## Leishmania donovani LDBPK_131030 DUF155 domain-containing protein [E9BBH7]

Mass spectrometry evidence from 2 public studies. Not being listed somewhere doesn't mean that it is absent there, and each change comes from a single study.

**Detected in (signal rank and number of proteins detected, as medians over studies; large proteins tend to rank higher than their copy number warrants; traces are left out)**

cultured cells; no. 2000 of 5800 (2 studies, 1400 to 2500)

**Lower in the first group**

24 h putrescine starvation vs putrescine-supplemented 0 h — Leishmania donovani ornithine decarboxylase deletion (del-odc) promastigotes — 1.4-fold (n=3)
48 h putrescine starvation vs putrescine-supplemented 0 h — Leishmania donovani ornithine decarboxylase deletion (del-odc) promastigotes — 1.6-fold (n=3)